**Danio rerio eef1da – Eukaryotic translation elongation factor 1 delta a (guanine nucleotide exchange protein)**

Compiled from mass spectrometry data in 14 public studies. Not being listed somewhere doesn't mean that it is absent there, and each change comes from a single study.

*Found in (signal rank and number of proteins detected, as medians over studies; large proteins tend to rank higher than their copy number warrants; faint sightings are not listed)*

liver [no. 180 of 5200 (1 study)]
PAC2 cells [no. 230 of 6400 (1 study)]
larval trunk [no. 570 of 5700 (1 study)]
embryo [no. 480 of 2700 (4 studies, 280 to 730)]
endothelial cells [no. 420 of 2000 (1 study)]
larva [no. 960 of 3700 (2 studies, 310 to 1600)]
sperm [no. 1300 of 4700 (1 study)]
ventricle [no. 1400 of 5000 (1 study)]
eye [no. 1100 of 2700 (1 study)]
atrium [no. 2100 of 5300 (1 study)]

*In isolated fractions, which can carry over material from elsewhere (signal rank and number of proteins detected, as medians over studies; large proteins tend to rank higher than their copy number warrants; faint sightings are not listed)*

lens, cortex [no. 350 of 1600 (1 study)]
lens, nucleus [no. 440 of 1500 (1 study)]